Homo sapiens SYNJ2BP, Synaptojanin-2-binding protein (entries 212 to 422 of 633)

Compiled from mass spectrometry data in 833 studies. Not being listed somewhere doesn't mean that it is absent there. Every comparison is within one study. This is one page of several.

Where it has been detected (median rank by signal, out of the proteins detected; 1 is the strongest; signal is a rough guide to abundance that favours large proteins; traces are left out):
- cancer-associated fibroblasts	rank 2400 of 6700 (2 studies, 2300 to 2600)
- HaCaT cells	rank 2500 of 7100 (4 studies, 870 to 3400)
- T-REx-293 cells	rank 2800 of 8900 (1 study)
- HepG2 cells	rank 2500 of 7000 (16 studies, middle half 2000 to 2600)
- coronary artery endothelial cells	rank 2100 of 4800 (2 studies, 1900 to 2200)
- cerebral cortex	rank 2300 of 5600 (3 studies, 1800 to 3300)
- skin tumor	rank 2400 of 6500 (1 study)
- 293T cells (Homo sapiens with Severe acute respiratory syndrome coronavirus 2)	rank 2600 of 7600 (1 study)
- cardiac microtissue	rank 1700 of 3300 (1 study)
- appendix	rank 1400 of 2000 (1 study)
- breast tumor	rank 2000 of 4400 (4 studies, 1600 to 2400)
- HEK293 cells	rank 2500 of 6900 (33 studies, middle half 1900 to 2800)
- cerebral organoids	rank 2600 of 7200 (4 studies, 1800 to 3400)
- BT12 cells	rank 1500 of 2400 (1 study)
- iris	rank 1600 of 2800 (1 study)
- cancer cell lines	rank 2600 of 6900 (2 studies, 1900 to 3200)
- patient-derived glioblastoma cells	rank 2000 of 4100 (1 study)
- induced neurons	rank 2500 of 6700 (4 studies, 1600 to 3500)
- HPAF-II cells	rank 1900 of 3800 (2 studies, 1600 to 2200)
- fibroblasts	rank 2400 of 6000 (4 studies, 1000 to 4700)
- brain microvascular endothelial cells	rank 2200 of 4900 (5 studies, 2000 to 2900)
- A549-ACE2 cells	rank 2300 of 5400 (2 studies, 2200 to 2400)
- SK-OV-3 cells	rank 2200 of 4900 (2 studies, 1600 to 2800)
- VL-17A cells	rank 2400 of 6100 (1 study)
- lung	rank 2400 of 5800 (5 studies, 1700 to 6100)
- mammary xenograft tumor (Homo sapiens with Mus musculus)	rank 2800 of 8100 (1 study)
- exocrine pancreas parenchyma	rank 1600 of 2500 (1 study)
- Expi293F cells	rank 1800 of 3400 (1 study)
- RERF-LC-KJ cells	rank 1800 of 3300 (1 study)
- N/TERT-1 keratinocytes	rank 2600 of 6900 (1 study)
- BE(2)-C cells	rank 2300 of 5400 (2 studies, 2200 to 2500)
- HEK293T cells	rank 2500 of 6000 (32 studies, middle half 1900 to 3100)
- kidney tubulointerstitium	rank 2600 of 6800 (1 study)
- bronchoalveolar lavage fluid	rank 2200 of 4600 (1 study)
- visceral adipose tissue	rank 1600 of 2500 (1 study)
- entorhinal cortex	rank 2200 of 4800 (1 study)
- ovarian tumor	rank 2700 of 7300 (3 studies, 2400 to 3000)
- placental villi (Homo sapiens with Zika virus)	rank 1800 of 3200 (1 study)
- HEK293A cells	rank 2100 of 4400 (1 study)
- hTERT RPE-1 cells	rank 2700 of 7100 (3 studies, 1600 to 3100)
- SNU-423 cells	rank 2600 of 6600 (1 study)
- AC16 cells	rank 2600 of 6500 (2 studies)
- 1BR3-hTERT cells	rank 2800 of 7400 (1 study)
- pheochromocytoma cells	rank 1900 of 3600 (1 study)
- cerebellum	rank 2000 of 3900 (1 study)
- PeTa cells	rank 2000 of 3700 (1 study)
- A375 cells	rank 2500 of 6200 (8 studies, middle half 2100 to 3300)
- HAP1 cells	rank 2800 of 7200 (8 studies, middle half 2600 to 3300)
- SEM cells	rank 2900 of 8100 (1 study)
- glioblastoma primary cells	rank 1800 of 3200 (1 study)
- macrophages	rank 2000 of 3600 (2 studies, 1800 to 2100)
- embryonic stem cells	rank 2800 of 7200 (5 studies, 1100 to 5400)
- perirhinal cortex	rank 2300 of 4900 (1 study)
- left atrium	rank 2400 of 5300 (1 study)
- A549 cells	rank 2700 of 6900 (21 studies, middle half 2100 to 3100)
- 293T cells	rank 2400 of 5400 (2 studies, 2200 to 2600)
- SCC-25 cells	rank 1900 of 3300 (1 study)
- H441 cells	rank 2900 of 7600 (3 studies, 2000 to 3100)
- SW1990 cells	rank 2800 of 7000 (1 study)
- Jurkat cells	rank 2900 of 7500 (3 studies, 2100 to 4700)
- urothelial tumor cells	rank 2000 of 3700 (1 study)
- Panc-1 cells	rank 2700 of 6600 (5 studies, 2100 to 3700)
- SK-MEL-28 cells	rank 2800 of 7000 (2 studies, 2100 to 3500)
- CFPAC-1 cells	rank 1600 of 2300 (1 study)
- hippocampus	rank 2400 of 5000 (2 studies, 2200 to 2500)
- A431/CCKBR cells	rank 2000 of 3500 (1 study)
- MelJuSo cells	rank 2700 of 6700 (1 study)
- OE33 cells	rank 2500 of 5500 (1 study)
- pancreatic β-like cell spheroids	rank 1600 of 2400 (1 study)
- placental villi	rank 1900 of 3200 (1 study)
- trophoblast stem cells	rank 2400 of 5200 (2 studies, 2200 to 2600)
- colon submucosa/wall	rank 1800 of 3000 (1 study)
- H9 embryonic stem cells	rank 2300 of 4600 (1 study)
- Ewing sarcoma cells	rank 2900 of 7300 (1 study)
- pancreatic cancer cells	rank 2700 of 6300 (3 studies, 1000 to 2700)
- endometrium	rank 2100 of 4000 (1 study)
- occipital cortex	rank 2100 of 3800 (1 study)
- colon	rank 2300 of 4400 (5 studies, 1600 to 4600)
- SCaBER cells	rank 2500 of 5400 (1 study)
- Ishikawa cells	rank 2500 of 5400 (2 studies, 910 to 4100)
- prostate cancer organoids	rank 2900 of 7100 (1 study)
- colorectal tumor	rank 3100 of 8000 (2 studies, 2000 to 4100)
- honeycomb cyst airway	rank 2000 of 3500 (1 study)
- placenta barrier model	rank 2900 of 7000 (1 study)
- neuroepithelial stem cells	rank 2000 of 3200 (1 study)
- OVCAR-8 cells	rank 2700 of 6000 (1 study)
- SaOS-2 cells	rank 2500 of 5400 (2 studies, 1400 to 3700)
- 1321N1 cells	rank 3600 of 11000 (1 study)
- cholangiocytes	rank 3000 of 7500 (1 study)
- differentiated neural progenitor cells	rank 2700 of 5900 (1 study)
- MCF10A cells	rank 2800 of 6300 (5 studies, 710 to 3400)
- 22Rv1 cells	rank 2500 of 5200 (7 studies, 1100 to 3800)
- LGG275 astrocytoma cells	rank 2600 of 5300 (1 study)
- LN-229 cells	rank 1900 of 2900 (1 study)
- SK-N-BE(2) cells	rank 2800 of 6600 (2 studies, 1800 to 3800)
- HSC-6 cells	rank 2000 of 3200 (1 study)
- CuFi-5 cells	rank 2100 of 3700 (1 study)
- SNU-387 cells	rank 2800 of 6300 (2 studies)
- colon organoids	rank 2600 of 5400 (2 studies, 2200 to 3000)
- NT2-D1 cells	rank 2500 of 4800 (1 study)
- lung tumor	rank 2700 of 5700 (4 studies, 2400 to 3200)
- SW480 and SW620 cells	rank 2200 of 3700 (1 study)
- HMEC-1 cells	rank 2100 of 3300 (1 study)
- LS1034 cells	rank 3200 of 7900 (1 study)
- HFF-1 cells	rank 2600 of 5400 (3 studies, 2600 to 3600)
- OV81.2 cells	rank 3000 of 7200 (1 study)
- MRC-5 cells	rank 2100 of 3500 (1 study)
- brown adipocytes	rank 2000 of 3100 (1 study)
- RKO cells	rank 3100 of 7300 (2 studies, 2700 to 3400)
- LS180 cells	rank 3800 of 11000 (1 study)
- MEL202 R625G-DEG cells	rank 3200 of 7900 (1 study)
- MDA-MB-231 cells	rank 2600 of 5100 (17 studies, middle half 2300 to 3400)
- MIA PaCa-2 cells	rank 2900 of 6500 (6 studies, 2100 to 4100)
- nasal mucosa	rank 2300 of 4000 (1 study)
- right atrial appendage	rank 2300 of 3900 (1 study)
- premotor cortex	rank 2200 of 3700 (1 study)
- skin-derived mast cells	rank 2300 of 4100 (1 study)
- CD8+ CAR-T cells	rank 2900 of 6400 (1 study)
- iPSC-derived midbrain progenitor cells	rank 3000 of 6700 (1 study)
- myocardium	rank 2000 of 2800 (1 study)
- right atrium	rank 2700 of 5200 (2 studies, 2300 to 3100)
- paraganglioma	rank 2200 of 3500 (1 study)
- A549 cells (Homo sapiens with Severe acute respiratory syndrome coronavirus 2)	rank 2500 of 4500 (3 studies, 1900 to 2800)
- HCT116 cells	rank 2900 of 6300 (19 studies, middle half 2300 to 3500)
- esophagus	rank 2600 of 4700 (2 studies, 2200 to 2900)
- Caco-2 cells (Homo sapiens with Severe acute respiratory syndrome coronavirus 2)	rank 2700 of 5100 (4 studies, 1800 to 2900)
- umbilical vein endothelial cells	rank 2900 of 5900 (3 studies, 2600 to 3000)
- naive pluripotent stem cells	rank 2400 of 4300 (1 study)
- WaGa cells (Homo sapiens with Merkel cell polyomavirus)	rank 2400 of 4200 (1 study)
- SUM159PT cells	rank 2800 of 5600 (4 studies, 1300 to 4300)
- CD4+ T cells	rank 3300 of 7700 (2 studies, 1700 to 4900)
- meibomian gland carcinoma cells	rank 2300 of 3800 (1 study)
- CHME3 cells	rank 2300 of 3800 (1 study)
- head and neck squamous cell carcinoma tumor	rank 3600 of 9200 (1 study)
- colon mucosa	rank 2600 of 4600 (2 studies, 2500 to 2700)
- OE19 cells	rank 2200 of 3200 (1 study)
- HEK293 Flp-In cells	rank 3500 of 8400 (1 study)
- double-positive cells	rank 2900 of 5800 (1 study)
- H4 cells	rank 2700 of 5100 (1 study)
- iPS cells	rank 2500 of 4300 (3 studies, 2200 to 2900)
- A673 cells	rank 2900 of 5900 (2 studies, 2400 to 3500)
- myoblasts (Homo sapiens with Zika virus)	rank 2200 of 3300 (1 study)
- SK-N-SH cells	rank 2200 of 3300 (1 study)
- pancreatic tumor	rank 3400 of 7600 (1 study)
- MEG-01 cells	rank 3300 of 7300 (2 studies, 2900 to 3700)
- BxPC-3 cells	rank 2300 of 3400 (2 studies, 2200 to 2300)
- iPSC-derived myoblasts	rank 2900 of 5700 (1 study)
- THP-1 macrophages	rank 2900 of 5500 (4 studies, 2100 to 3100)
- GAMG cells	rank 3300 of 7000 (2 studies, 2500 to 4000)
- C-28/I2 cells	rank 2400 of 3800 (1 study)
- H226 cells	rank 2200 of 3100 (1 study)
- A549 cells (Homo sapiens with Human adenovirus C serotype 5)	rank 2900 of 5600 (1 study)
- SK-N-SH cells (Homo sapiens with Japanese encephalitis virus)	rank 2200 of 3200 (1 study)
- SW48 cells	rank 2300 of 3400 (1 study)
- medulloblastoma tumor	rank 3600 of 8300 (1 study)
- SK-N-SH cells (Homo sapiens with West Nile virus)	rank 2200 of 3200 (1 study)
- Flp-In T-REx 293 cells	rank 3600 of 8300 (1 study)
- transplanted colon organoids	rank 2700 of 4700 (1 study)
- CD4+ CAR-T cells	rank 2800 of 5100 (1 study)
- bronchial epithelial cells (Homo sapiens with Severe acute respiratory syndrome-related coronavirus)	rank 2900 of 5400 (1 study)
- carotid atherosclerotic plaque	rank 2600 of 4400 (1 study)
- CaOV3 cells	rank 2800 of 5000 (1 study)
- neurons	rank 3000 of 5800 (1 study)
- iPSC-derived microglia	rank 3200 of 6500 (3 studies, 1800 to 4300)
- brain	rank 2800 of 4900 (4 studies, 1500 to 4100)
- SKOV3-IP1 cells	rank 3200 of 6300 (1 study)
- limbal epithelial stem cells	rank 2600 of 4100 (1 study)
- pancreatic stroma	rank 2900 of 5300 (1 study)
- NCI-H292 cells	rank 3100 of 6000 (1 study)
- AML cells	rank 3100 of 5800 (2 studies, 2400 to 3800)
- A2780 cells	rank 3500 of 7300 (3 studies, 2900 to 4200)
- HepAD38 cells	rank 2700 of 4400 (1 study)
- cultured breast cell line	rank 3400 of 6900 (1 study)
- DKFZ-BT66 cells	rank 3100 of 5700 (1 study)
- HBEC3-KT cells	rank 2800 of 4600 (1 study)
- U251 cells	rank 3300 of 6600 (2 studies, 3200 to 3400)
- QBI-293 cells	rank 3400 of 7000 (1 study)
- glioblastoma cells	rank 3400 of 6800 (4 studies, 2000 to 4900)
- bronchial epithelial cells (Homo sapiens with Severe acute respiratory syndrome coronavirus 2)	rank 3000 of 5400 (1 study)
- RCC4 cells	rank 3300 of 6300 (1 study)
- ileum	rank 2400 of 3500 (1 study)
- ovarian clear cell carcinoma cells	rank 3200 of 6100 (1 study)
- SK-HEP-1 cells	rank 2500 of 3600 (1 study)
- skull bone marrow	rank 2700 of 4300 (1 study)
- granulosa cells	rank 2800 of 4600 (3 studies, 1400 to 4000)
- SK-N-BE(2)-C cells	rank 2800 of 4700 (1 study)
- trophectoderm-like cells	rank 3900 of 8600 (1 study)
- MDA-MB-468 cells	rank 3800 of 8200 (2 studies, 3700 to 3900)
- retinal pigment epithelium	rank 3500 of 7100 (1 study)
- keratinocytes	rank 2700 of 4300 (3 studies, 1700 to 2700)
- vertebra	rank 3200 of 5700 (1 study)
- intracellular in epithelial cells (Pseudomonas aeruginosa with Homo sapiens)	rank 2700 of 4200 (1 study)
- embryoid bodies	rank 2900 of 4700 (1 study)
- femoral artery	rank 2600 of 3600 (1 study)
- KURAMOCHI cells	rank 3000 of 5100 (1 study)
- white matter	rank 3100 of 5200 (2 studies, 2300 to 3900)
- KM12 cells	rank 3500 of 6700 (1 study)
- KBM-7 cells	rank 3700 of 7500 (1 study)
- DKFZ-BT40 cells	rank 3200 of 5600 (1 study)
- urothelial tumoroids	rank 2600 of 3800 (1 study)
- tumor pericytes	rank 3200 of 5600 (1 study)
- Burkitt lymphoma tumor	rank 3000 of 4900 (1 study)
- OVSAHO cells	rank 3000 of 5000 (1 study)
- medulloblastoma	rank 3800 of 7700 (2 studies, 3500 to 4100)
- NB1 cells	rank 4000 of 8300 (2 studies, 3700 to 4300)
- pelvis	rank 3200 of 5400 (1 study)
- dermal fibroblasts	rank 3300 of 5700 (8 studies, middle half 2100 to 3400)
- iPSC-derived astrocytes (Homo sapiens with JC polyomavirus)	rank 3800 of 7600 (1 study)
- Ewing sarcoma xenograft tumors (Homo sapiens with Mus musculus)	rank 3300 of 5600 (1 study)
- HT-29 cells	rank 4200 of 9100 (3 studies, 3300 to 4400)
- HK-2 cells	rank 3000 of 4600 (2 studies)